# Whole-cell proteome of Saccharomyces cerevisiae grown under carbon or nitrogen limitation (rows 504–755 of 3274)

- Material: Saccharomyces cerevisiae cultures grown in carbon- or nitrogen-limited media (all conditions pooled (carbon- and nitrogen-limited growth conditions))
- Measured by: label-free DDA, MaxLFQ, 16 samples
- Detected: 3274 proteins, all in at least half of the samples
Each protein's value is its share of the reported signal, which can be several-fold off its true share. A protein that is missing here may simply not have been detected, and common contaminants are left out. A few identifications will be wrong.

504. PMT2; 0.035%
505. CRM1; 0.035%
506. SFM1; 0.035%
507. PHO13; 0.035%
508. ARP2; 0.034%
509. SCP160; 0.034%
510. SPF1; 0.034%
511. PGM1; 0.034%
512. RNQ1; 0.034%
513. RVB2; 0.034%
514. PYP1; 0.034%
515. TRR1; 0.034%
516. PCM1; 0.034%
517. ADH6; 0.034%
518. RPT5; 0.034%
519. ERG26; 0.034%
520. GCS1; 0.034%
521. PTC2; 0.033%
522. HSP78; 0.033%
523. YAR1; 0.033%
524. RAS2; 0.033%
525. LEU1; 0.033%
526. CPR6; 0.033%
527. PIM1; 0.033%
528. INO1; 0.033%, found in 15 of 16
529. CCT6; 0.032%
530. GCD11; 0.032%
531. NCP1; 0.032%
532. BNA3; 0.032%
533. SES1; 0.032%
534. RPL24B; 0.032%, found in 15 of 16
535. NOP58; 0.032%
536. GRX2; 0.032%
537. CCT5; 0.032%
538. GCN1; 0.032%
539. OTU2; 0.032%, found in 14 of 16
540. UGP1; 0.032%
541. ERG11; 0.032%
542. IMD4; 0.032%
543. RPA190; 0.032%
544. URA6; 0.032%
545. FRS2; 0.032%
546. AAP1; 0.031%
547. RPN12; 0.031%
548. YNR021W; 0.031%
549. ADE4; 0.031%
550. RPB2; 0.031%
551. RPL42B/RPL42A; 0.031%, found in 14 of 16
552. COX6; 0.031%
553. CCT2; 0.031%
554. RKI1; 0.031%
555. BNA6; 0.031%, found in 15 of 16
556. URA7; 0.031%
557. CCS1; 0.031%
558. SRY1; 0.03%
559. TYS1; 0.03%
560. RPT1; 0.03%
561. FES1; 0.03%
562. DAK1; 0.03%
563. FOL2; 0.03%
564. RPG1; 0.03%
565. TOM22; 0.03%
566. RPT4; 0.03%
567. MBF1; 0.03%
568. ODC2; 0.03%
569. NSR1; 0.03%
570. RPL26A; 0.029%, found in 13 of 16
571. APE1; 0.029%
572. ADH5; 0.029%, found in 15 of 16
573. RPT3; 0.029%
574. LSM5; 0.029%, found in 14 of 16
575. RPN6; 0.029%
576. FAA1; 0.029%
577. UTH1; 0.029%
578. ALT1; 0.029%
579. TIF34; 0.029%
580. BFR1; 0.029%
581. VMA6; 0.029%
582. CHA1; 0.029%, found in 14 of 16
583. MEP2; 0.029%, found in 14 of 16
584. GAS5; 0.029%
585. IRC24; 0.029%
586. CBR1; 0.029%
587. YKL033W-A; 0.028%
588. CHO2; 0.028%
589. RVB1; 0.028%
590. RPN13; 0.028%
591. PGM2; 0.028%
592. TIF4631; 0.028%
593. VMA8; 0.028%
594. SER2; 0.028%
595. LAP2; 0.028%
596. FAA4; 0.028%
597. SEC21; 0.028%
598. RPN5; 0.028%
599. SSH1; 0.028%
600. PAN5; 0.027%
601. CAP1; 0.027%
602. TCP1; 0.027%
603. TY2B-C; 0.027%
604. VPS21; 0.027%
605. RPC19; 0.027%
606. RPO21; 0.027%
607. URA1; 0.027%
608. MTC1; 0.027%
609. HMG1; 0.027%
610. TUM1; 0.027%
611. TIF5; 0.027%
612. GFA1; 0.026%
613. RPA135; 0.026%
614. NCL1; 0.026%
615. EFM5; 0.026%
616. BDH1; 0.026%
617. PEX25; 0.026%
618. SNU13; 0.026%, found in 13 of 16
619. HGH1; 0.026%
620. ERV29; 0.026%
621. WRS1; 0.026%
622. NHP2; 0.026%
623. CCT4; 0.026%
624. HAM1; 0.026%
625. ERG1; 0.026%
626. PRS5; 0.026%
627. YMR315W; 0.026%
628. EDE1; 0.025%
629. NCE103; 0.025%
630. ATP3; 0.025%
631. HEF3; 0.025%, found in 14 of 16
632. TOM40; 0.025%
633. GSH2; 0.025%
634. ARB1; 0.025%
635. RPN11; 0.025%
636. SEM1; 0.025%
637. ALO1; 0.025%
638. GLN4; 0.025%
639. SKP1; 0.025%
640. ENA2/ENA5; 0.024%
641. CUP1-2/CUP1-1; 0.024%
642. HXT2; 0.024%
643. ARO10; 0.024%
644. AAH1; 0.024%
645. PRT1; 0.024%
646. RNR1; 0.024%
647. CDS1; 0.024%
648. TY1B-MR1; 0.024%
649. VAC8; 0.024%
650. UTP9; 0.024%
651. FCY1; 0.024%
652. SIS1; 0.024%
653. TIM9; 0.024%, found in 15 of 16
654. KRE6; 0.024%
655. SUP45; 0.024%
656. YRA1; 0.024%
657. SAC1; 0.024%
658. PRC1; 0.024%
659. SEC24; 0.024%
660. PUP3; 0.023%
661. SHP1; 0.023%
662. ERG3; 0.023%
663. YAF9; 0.023%, found in 12 of 16
664. HYR1; 0.023%
665. RDL1; 0.023%
666. LYS20; 0.023%, found in 15 of 16
667. GLC7; 0.023%
668. RPN10; 0.023%
669. ARO7; 0.023%
670. MRI1; 0.023%
671. RAD23; 0.023%
672. ATP14; 0.023%
673. CRH1; 0.023%, found in 15 of 16
674. NIF3; 0.023%
675. SOD2; 0.023%
676. CYC8; 0.023%
677. PRD1; 0.023%
678. DUT1; 0.022%, found in 15 of 16
679. RPO26; 0.022%
680. SQT1; 0.022%
681. VMA7; 0.022%
682. PUP1; 0.022%
683. PMT1; 0.022%
684. ARE2; 0.022%
685. HPT1; 0.022%, found in 14 of 16
686. SXM1; 0.022%
687. CRN1; 0.022%
688. OLE1; 0.022%, found in 15 of 16
689. CBF5; 0.022%
690. PRE4; 0.022%
691. FUN12; 0.022%
692. TPS1; 0.022%
693. HRP1; 0.021%
694. GRX3; 0.021%, found in 13 of 16
695. RPN3; 0.021%
696. STE24; 0.021%
697. EXG1; 0.021%, found in 15 of 16
698. WWM1; 0.021%
699. YMR027W; 0.021%
700. FSF1; 0.021%
701. SRO9; 0.021%
702. ERG28; 0.021%
703. DIP5; 0.021%
704. SNC2; 0.021%
705. ARP3; 0.021%
706. GBP2; 0.021%
707. ATP17; 0.021%, found in 13 of 16
708. MEU1; 0.021%
709. YPT52; 0.021%
710. YNL208W; 0.021%
711. CUB1; 0.021%
712. NIP1; 0.021%
713. MXR1; 0.021%
714. HIP1; 0.021%, found in 12 of 16
715. POB3; 0.02%
716. MRPL10; 0.02%, found in 13 of 16
717. COP1; 0.02%
718. UGA1; 0.02%
719. SRV2; 0.02%
720. MDM38; 0.02%
721. RPN7; 0.02%
722. MAS2; 0.02%
723. NFU1; 0.02%
724. YPR114W; 0.02%
725. ATP7; 0.02%
726. RHO3; 0.02%
727. YNL134C; 0.02%
728. CLU1; 0.02%
729. SEC17; 0.02%
730. GRE3; 0.02%
731. VPS1; 0.02%
732. MIA40; 0.02%
733. YET1; 0.02%
734. TIM44; 0.02%
735. ETR1; 0.02%
736. NEW1; 0.02%
737. TIF11; 0.02%
738. SIA1; 0.02%, found in 10 of 16
739. ERP1; 0.019%
740. NIT3; 0.019%
741. MGM101; 0.019%
742. SNQ2; 0.019%
743. TOM70; 0.019%
744. RBK1; 0.019%
745. SEC63; 0.019%
746. KES1; 0.019%
747. NOG1; 0.019%
748. DBP2; 0.019%, found in 15 of 16
749. TOS1; 0.019%
750. AIM2; 0.019%, found in 15 of 16
751. YOL098C; 0.019%
752. QNS1; 0.019%
753. SCW4; 0.019%
754. HTS1; 0.019%
755. CAP2; 0.019%